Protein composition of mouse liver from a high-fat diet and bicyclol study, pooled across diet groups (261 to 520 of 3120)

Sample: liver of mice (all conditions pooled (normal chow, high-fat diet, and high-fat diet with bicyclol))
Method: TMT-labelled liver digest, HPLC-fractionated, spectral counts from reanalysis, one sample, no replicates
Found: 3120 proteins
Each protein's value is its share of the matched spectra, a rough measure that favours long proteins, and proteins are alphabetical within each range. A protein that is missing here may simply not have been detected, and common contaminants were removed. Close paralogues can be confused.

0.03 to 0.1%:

| gene | accession | description |
| --- | --- | --- |
| Aars1 | Q8BGQ7 | Alanine--tRNA ligase, cytoplasmic |
| Abcd3 | P55096 | ATP-binding cassette sub-family D member 3 |
| Abhd14b | Q8VCR7 | Putative protein-lysine deacylase ABHD14B |
| Acaa1b | Q8VCH0 | 3-ketoacyl-CoA thiolase B, peroxisomal |
| Acad11 | Q80XL6 | Acyl-CoA dehydrogenase family member 11 |
| Acat2 | Q8CAY6 | Acetyl-CoA acetyltransferase, cytosolic |
| Acly | Q91V92 | ATP-citrate synthase |
| Acsl5 | Q8JZR0 | Long-chain-fatty-acid--CoA ligase 5 |
| Acsm5 | Q8BGA8 | Acyl-coenzyme A synthetase ACSM5, mitochondrial |
| Actc1 | P68033 | Actin, alpha cardiac muscle 1 |
| Adh4 | Q9QYY9 | All-trans-retinol dehydrogenase [NAD(+)] ADH4 |
| Agmat | A2AS89 | Guanidino acid hydrolase, mitochondrial |
| Ak3 | Q9WTP7 | GTP:AMP phosphotransferase AK3, mitochondrial |
| Akr1c13 | Q8VC28 | Aldo-keto reductase family 1 member C13 |
| Alad | P10518 | Delta-aminolevulinic acid dehydratase |
| Aldh1b1 | Q9CZS1 | Aldehyde dehydrogenase X, mitochondrial |
| Aldh5a1 | Q8BWF0 | Succinate-semialdehyde dehydrogenase, mitochondrial |
| Aldoa | P05064 | Fructose-bisphosphate aldolase A |
| Amacr | O09174 | Alpha-methylacyl-CoA racemase |
| Amdhd1 | Q9DBA8 | Probable imidazolonepropionase |
| Apoa4 | P06728 | Apolipoprotein A-IV |
| Apoe | P08226 | Apolipoprotein E |
| Arcn1 | Q5XJY5 | Coatomer subunit delta |
| Atic | Q9CWJ9 | Bifunctional purine biosynthesis protein ATIC |
| Atp11c | Q9QZW0 | Phospholipid-transporting ATPase 11C |
| Atp1b1 | P14094 | Sodium/potassium-transporting ATPase subunit beta-1 |
| Atp2a2 | O55143 | Sarcoplasmic/endoplasmic reticulum calcium ATPase 2 |
| Atp5pb | Q9CQQ7 | ATP synthase peripheral stalk subunit b, mitochondrial |
| Atp5pd | Q9DCX2 | ATP synthase peripheral stalk subunit d, mitochondrial |
| Atp5pf | P97450 | ATP synthase peripheral stalk subunit F6, mitochondrial |
| Bbox1 | Q924Y0 | Gamma-butyrobetaine dioxygenase |
| Bcap31 | Q61335 | B-cell receptor-associated protein 31 |
| Bckdha | P50136 | 2-oxoisovalerate dehydrogenase subunit alpha, mitochondrial |
| Bckdhb | Q6P3A8 | 2-oxoisovalerate dehydrogenase subunit beta, mitochondrial |
| Bdh1 | Q80XN0 | D-beta-hydroxybutyrate dehydrogenase, mitochondrial |
| Blvrb | Q923D2 | Flavin reductase (NADPH) |
| Calm2 | P0DP27 | Calmodulin-2 |
| Canx | P35564 | Calnexin |
| Cbr1 | P48758 | Carbonyl reductase [NADPH] 1 |
| Cct2 | P80314 | T-complex protein 1 subunit beta |
| Cct4 | P80315 | T-complex protein 1 subunit delta |
| Cct5 | P80316 | T-complex protein 1 subunit epsilon |
| Cct6a | P80317 | T-complex protein 1 subunit zeta |
| Cct7 | P80313 | T-complex protein 1 subunit eta |
| Cct8 | P42932 | T-complex protein 1 subunit theta |
| Ces2a | Q8QZR3 | Pyrethroid hydrolase Ces2a |
| Ces2e | Q8BK48 | Pyrethroid hydrolase Ces2e |
| Cfl1 | P18760 | Cofilin-1 |
| Chdh | Q8BJ64 | Choline dehydrogenase, mitochondrial |
| Cisd1 | Q91WS0 | CDGSH iron-sulfur domain-containing protein 1 |
| Cluh | Q5SW19 | Clustered mitochondria protein homolog |
| Clybl | Q8R4N0 | Citramalyl-CoA lyase, mitochondrial |
| Comt | O88587 | Catechol O-methyltransferase |
| Copa | Q8CIE6 | Coatomer subunit alpha |
| Coq8a | Q60936 | Atypical kinase COQ8A, mitochondrial |
| Cox6b1 | P56391 | Cytochrome c oxidase subunit 6B1 |
| Cpox | P36552 | Oxygen-dependent coproporphyrinogen-III oxidase, mitochondrial |
| Cryz | P47199 | Quinone oxidoreductase |
| Cs | Q9CZU6 | Citrate synthase, mitochondrial |
| Ctnna1 | P26231 | Catenin alpha-1 |
| Ctsb | P10605 | Cathepsin B |
| Ctsd | P18242 | Cathepsin D |
| Cyb5r3 | Q9DCN2 | NADH-cytochrome b5 reductase 3 |
| Cyc1 | Q9D0M3 | Cytochrome c1, heme protein, mitochondrial |
| Cyp27a1 | Q9DBG1 | Sterol 26-hydroxylase, mitochondrial |
| Cyp2a12 | P56593 | Cytochrome P450 2A12 |
| Cyp2b10 | P12791 | Cytochrome P450 2B10 |
| Cyp2c23 | E9Q5K4 | Cytochrome P450 2C44 |
| Cyp2c40 | P56657 | Cytochrome P450 2C40 |
| Cyp2c54 | Q6XVG2 | Cytochrome P450 2C54 |
| Cyp2c70 | Q91W64 | Cytochrome P450 2C70 |
| Cyp2d10 | P24456 | Cytochrome P450 2D10 |
| Cyp2d26 | Q8CIM7 | Cytochrome P450 2D26 |
| Cyp4v2 | Q9DBW0 | Cytochrome P450 4V2 |
| Dbi | P31786 | Acyl-CoA-binding protein |
| Dbt | P53395 | Lipoamide acyltransferase component of branched-chain alpha-keto acid dehydrogenase complex, mitochondrial |
| Dcxr | Q91X52 | L-xylulose reductase |
| Ddah1 | Q9CWS0 | N(G),N(G)-dimethylarginine dimethylaminohydrolase 1 |
| Ddx3x | Q62167 | ATP-dependent RNA helicase DDX3X |
| Ddx5 | Q61656 | Probable ATP-dependent RNA helicase DDX5 |
| Dhrs1 | Q99L04 | Dehydrogenase/reductase SDR family member 1 |
| Dhrs4 | Q99LB2 | Dehydrogenase/reductase SDR family member 4 |
| Dhtkd1 | A2ATU0 | 2-oxoadipate dehydrogenase complex component E1 |
| Dlst | Q9D2G2 | Dihydrolipoyllysine-residue succinyltransferase component of 2-oxoglutarate dehydrogenase complex, mitochondrial |
| Dnajc3 | Q91YW3 | DnaJ homolog subfamily C member 3 |
| Dpyd | Q8CHR6 | Dihydropyrimidine dehydrogenase [NADP(+)] |
| Dync1h1 | Q9JHU4 | Cytoplasmic dynein 1 heavy chain 1 |
| Ech1 | O35459 | Delta(3,5)-Delta(2,4)-dienoyl-CoA isomerase, mitochondrial |
| Eci1 | P42125 | Enoyl-CoA delta isomerase 1, mitochondrial |
| Eci2 | Q9WUR2 | Enoyl-CoA delta isomerase 2 |
| Eef1d | P57776 | Elongation factor 1-delta |
| Eef1g | Q9D8N0 | Elongation factor 1-gamma |
| Egfr | Q01279 | Epidermal growth factor receptor |
| Eif3a | P23116 | Eukaryotic translation initiation factor 3 subunit A |
| Eif4g1 | Q6NZJ6 | Eukaryotic translation initiation factor 4 gamma 1 |
| Eprs1 | Q8CGC7 | Bifunctional glutamate/proline--tRNA ligase |
| Esd | Q9R0P3 | S-formylglutathione hydrolase |
| Ethe1 | Q9DCM0 | Persulfide dioxygenase ETHE1, mitochondrial |
| Fgb | Q8K0E8 | Fibrinogen beta chain |
| Fgg | Q8VCM7 | Fibrinogen gamma chain |
| Fkbp4 | P30416 | Peptidyl-prolyl cis-trans isomerase FKBP4 |
| Fmo1 | P50285 | Flavin-containing monooxygenase 1 |
| Fn1 | P11276 | Fibronectin |
| Gcdh | Q60759 | Glutaryl-CoA dehydrogenase, mitochondrial |
| Gclc | P97494 | Glutamate--cysteine ligase catalytic subunit |
| Gdi2 | Q61598 | Rab GDP dissociation inhibitor beta |
| Glod4 | Q9CPV4 | Glyoxalase domain-containing protein 4 |
| Glyat | Q91XE0 | Glycine N-acyltransferase |
| Gm4952 | Q5FW57 | Glycine N-acyltransferase-like protein |
| Got1 | P05201 | Aspartate aminotransferase, cytoplasmic |
| Gpd2 | Q64521 | Glycerol-3-phosphate dehydrogenase, mitochondrial |
| Gpi | P06745 | Glucose-6-phosphate isomerase |
| Grhpr | Q91Z53 | Glyoxylate reductase/hydroxypyruvate reductase |
| Grn | P28798 | Progranulin |
| Gstk1 | Q9DCM2 | Glutathione S-transferase kappa 1 |
| Gsto1 | O09131 | Glutathione S-transferase omega-1 |
| H2-L | P01897 | H-2 class I histocompatibility antigen, L-D alpha chain |
| H2ac11 | C0HKE5 | Histone H2A type 1-G |
| Hagh | Q99KB8 | Hydroxyacylglutathione hydrolase, mitochondrial |
| Hal | P35492 | Histidine ammonia-lyase |
| Hdgf | P51859 | Hepatoma-derived growth factor |
| Hebp1 | Q9R257 | Heme-binding protein 1 |
| Hibadh | Q99L13 | 3-hydroxyisobutyrate dehydrogenase, mitochondrial |
| Hibch | Q8QZS1 | 3-hydroxyisobutyryl-CoA hydrolase, mitochondrial |
| Hnrnpa3 | Q8BG05 | Heterogeneous nuclear ribonucleoprotein A3 |
| Hnrnpk | P61979 | Heterogeneous nuclear ribonucleoprotein K |
| Hnrnpu | Q8VEK3 | Heterogeneous nuclear ribonucleoprotein U |
| Hp | Q61646 | Haptoglobin |
| Hpx | Q91X72 | Hemopexin |
| Hsd11b1 | P50172 | 11-beta-hydroxysteroid dehydrogenase 1 |
| Hsd17b10 | O08756 | 3-hydroxyacyl-CoA dehydrogenase type-2 |
| Hsd17b13 | Q8VCR2 | 17-beta-hydroxysteroid dehydrogenase 13 |
| Hsd17b2 | P51658 | Estradiol 17-beta-dehydrogenase 2 |
| Hsd3b5 | Q61694 | NADPH-dependent 3-keto-steroid reductase Hsd3b5 |
| Hspa1a | Q61696 | Heat shock 70 kDa protein 1A |
| Hyou1 | Q9JKR6 | Hypoxia up-regulated protein 1 |
| Iigp1 | Q9QZ85 | Interferon-inducible GTPase 1 |
| Ivd | Q9JHI5 | Isovaleryl-CoA dehydrogenase, mitochondrial |
| Keg1 | Q9DCY0 | Glycine N-acyltransferase-like protein Keg1 |
| Khk | P97328 | Ketohexokinase |
| Kmo | Q91WN4 | Kynurenine 3-monooxygenase |
| Lactb2 | Q99KR3 | Endoribonuclease LACTB2 |
| Lasp1 | Q61792 | LIM and SH3 domain protein 1 |
| Lcp1 | Q61233 | Plastin-2 |
| Lman1 | Q9D0F3 | Protein ERGIC-53 |
| Lmnb2 | P21619 | Lamin-B2 |
| Lonp1 | Q8CGK3 | Lon protease homolog, mitochondrial |
| Lrpprc | Q6PB66 | Leucine-rich PPR motif-containing protein, mitochondrial |
| Maob | Q8BW75 | Amine oxidase [flavin-containing] B |
| Mccc1 | Q99MR8 | Methylcrotonoyl-CoA carboxylase subunit alpha, mitochondrial |
| Mccc2 | Q3ULD5 | Methylcrotonoyl-CoA carboxylase beta chain, mitochondrial |
| Me1 | P06801 | NADP-dependent malic enzyme |
| Mmut | P16332 | Methylmalonyl-CoA mutase, mitochondrial |
| Mpst | Q99J99 | 3-mercaptopyruvate sulfurtransferase |
| Mtarc1 | Q9CW42 | Mitochondrial amidoxime-reducing component 1 |
| Mup17 | B5X0G2 | Major urinary protein 17 |
| Mup2 | P11589 | Major urinary protein 2 |
| Mup3 | P04939 | Major urinary protein 3 |
| Mvp | Q9EQK5 | Major vault protein |
| Myh1 | Q5SX40 | Myosin-1 |
| Ndrg2 | Q9QYG0 | Protein NDRG2 |
| Ndufv1 | Q91YT0 | NADH dehydrogenase [ubiquinone] flavoprotein 1, mitochondrial |
| Ndufv2 | Q9D6J6 | NADH dehydrogenase [ubiquinone] flavoprotein 2, mitochondrial |
| Nherf1 | P70441 | Na(+)/H(+) exchange regulatory cofactor NHE-RF1 |
| Nipsnap1 | O55125 | Protein NipSnap homolog 1 |
| Nit2 | Q9JHW2 | Omega-amidase NIT2 |
| Nucb1 | Q02819 | Nucleobindin-1 |
| Ogdh | Q60597 | 2-oxoglutarate dehydrogenase complex component E1 |
| Oplah | Q8K010 | 5-oxoprolinase |
| Pah | P16331 | Phenylalanine-4-hydroxylase |
| Papss2 | O88428 | Bifunctional 3'-phosphoadenosine 5'-phosphosulfate synthase 2 |
| Pbld2 | Q9CXN7 | Phenazine biosynthesis-like domain-containing protein 2 |
| Pcbp1 | P60335 | Poly(rC)-binding protein 1 |
| Pdcd6ip | Q9WU78 | Programmed cell death 6-interacting protein |
| Pdhb | Q9D051 | Pyruvate dehydrogenase E1 component subunit beta, mitochondrial |
| Pdia5 | Q921X9 | Protein disulfide-isomerase A5 |
| Pecr | Q99MZ7 | Peroxisomal trans-2-enoyl-CoA reductase |
| Pgam1 | Q9DBJ1 | Phosphoglycerate mutase 1 |
| Phyh | O35386 | Phytanoyl-CoA dioxygenase, peroxisomal |
| Pipox | Q9D826 | Peroxisomal sarcosine oxidase |
| Plg | P20918 | Plasminogen |
| Plin2 | P43883 | Perilipin-2 |
| Pls3 | Q99K51 | Plastin-3 |
| Pmm2 | Q9Z2M7 | Phosphomannomutase 2 |
| Pon1 | P52430 | Serum paraoxonase/arylesterase 1 |
| Prdx2 | Q61171 | Peroxiredoxin-2 |
| Prkcsh | O08795 | Glucosidase 2 subunit beta |
| Prodh | Q9WU79 | Proline dehydrogenase 1, mitochondrial |
| Psma1 | Q9R1P4 | Proteasome subunit alpha type-1 |
| Psma3 | O70435 | Proteasome subunit alpha type-3 |
| Psma6 | Q9QUM9 | Proteasome subunit alpha type-6 |
| Psma7 | Q9Z2U0 | Proteasome subunit alpha type-7 |
| Psmc2 | P46471 | 26S proteasome regulatory subunit 7 |
| Psmd2 | Q8VDM4 | 26S proteasome non-ATPase regulatory subunit 2 |
| Psme1 | P97371 | Proteasome activator complex subunit 1 |
| Ptms | Q9D0J8 | Parathymosin |
| Pzp | Q61838 | Pregnancy zone protein |
| Rab14 | Q91V41 | Ras-related protein Rab-14 |
| Ran | P62827 | GTP-binding nuclear protein Ran |
| Rnh1 | Q91VI7 | Ribonuclease inhibitor |
| Rpl10a | P53026 | Large ribosomal subunit protein uL1 |
| Rpl11 | Q9CXW4 | Large ribosomal subunit protein uL5 |
| Rpl12 | P35979 | Large ribosomal subunit protein uL11 |
| Rpl13 | P47963 | Large ribosomal subunit protein eL13 |
| Rpl23 | P62830 | Large ribosomal subunit protein uL14 |
| Rpl23a | P62751 | Large ribosomal subunit protein uL23 |
| Rpl27a | P14115 | Large ribosomal subunit protein uL15 |
| Rpl3 | P27659 | Large ribosomal subunit protein uL3 |
| Rpl30 | P62889 | Large ribosomal subunit protein eL30 |
| Rpl32 | P62911 | Large ribosomal subunit protein eL32 |
| Rpl4 | Q9D8E6 | Large ribosomal subunit protein uL4 |
| Rpl6 | P47911 | Large ribosomal subunit protein eL6 |
| Rpl8 | P62918 | Large ribosomal subunit protein uL2 |
| Rplp0 | P14869 | Large ribosomal subunit protein uL10 |
| Rpn2 | Q9DBG6 | Dolichyl-diphosphooligosaccharide--protein glycosyltransferase subunit 2 |
| Rps11 | P62281 | Small ribosomal subunit protein uS17 |
| Rps12 | P63323 | Small ribosomal subunit protein eS12 |
| Rps14 | P62264 | Small ribosomal subunit protein uS11 |
| Rps18 | P62270 | Small ribosomal subunit protein uS13 |
| Rps19 | Q9CZX8 | Small ribosomal subunit protein eS19 |
| Rps2 | P25444 | Small ribosomal subunit protein uS5 |
| Rps27a | P62983 | Ubiquitin-ribosomal protein eS31 fusion protein |
| Rps28 | P62858 | Small ribosomal subunit protein eS28 |
| Rps6 | P62754 | Small ribosomal subunit protein eS6 |
| Rps9 | Q6ZWN5 | Small ribosomal subunit protein uS4 |
| Rpsa | P14206 | Small ribosomal subunit protein uS2 |
| Sdhb | Q9CQA3 | Succinate dehydrogenase [ubiquinone] iron-sulfur subunit, mitochondrial |
| Sec31a | Q3UPL0 | Protein transport protein Sec31A |
| Serpina1a | P07758 | Alpha-1-antitrypsin 1-1 |
| Slc25a3 | Q8VEM8 | Solute carrier family 25 member 3 |
| Slc27a5 | Q4LDG0 | Long-chain fatty acid transport protein 5 |
| Sod2 | P09671 | Superoxide dismutase [Mn], mitochondrial |
| Sptbn1 | Q62261 | Spectrin beta chain, non-erythrocytic 1 |
| Stard10 | Q9JMD3 | START domain-containing protein 10 |
| Stip1 | Q60864 | Stress-induced-phosphoprotein 1 |
| Suclg1 | Q9WUM5 | Succinate--CoA ligase [ADP/GDP-forming] subunit alpha, mitochondrial |
| Sult1d1 | Q3UZZ6 | Sulfotransferase 1 family member D1 |
| Taldo1 | Q93092 | Transaldolase |
| Tars1 | Q9D0R2 | Threonine--tRNA ligase 1, cytoplasmic |
| Tcp1 | P11983 | T-complex protein 1 subunit alpha |
| Tecr | Q9CY27 | Very-long-chain enoyl-CoA reductase |
| Tmt1b | Q9DD20 | Thiol S-methyltransferase TMT1B |
| Tpm3 | P21107 | Tropomyosin alpha-3 chain |
| Tuba4a | P68368 | Tubulin alpha-4A chain |
| Tubb5 | P99024 | Tubulin beta-5 chain |
| Txn | P10639 | Thioredoxin |
| Ugdh | O70475 | UDP-glucose 6-dehydrogenase |
| Ugt1a1 | Q63886 | UDP-glucuronosyltransferase 1A1 |
| Upb1 | Q8VC97 | Beta-ureidopropionase |
| Uqcrb | Q9D855 | Cytochrome b-c1 complex subunit 7 |
| Uroc1 | Q8VC12 | Urocanate hydratase |
| Uso1 | Q9Z1Z0 | General vesicular transport factor p115 |
| Vars1 | Q9Z1Q9 | Valine--tRNA ligase |
| Vdac1 | Q60932 | Non-selective voltage-gated ion channel VDAC1 |
| Vdac2 | Q60930 | Non-selective voltage-gated ion channel VDAC2 |
| Vim | P20152 | Vimentin |
| Vwa8 | Q8CC88 | von Willebrand factor A domain-containing protein 8 |
| Xdh | Q00519 | Xanthine dehydrogenase/oxidase |
| Ybx1 | P62960 | Y-box-binding protein 1 |
| Ywhag | P61982 | 14-3-3 protein gamma |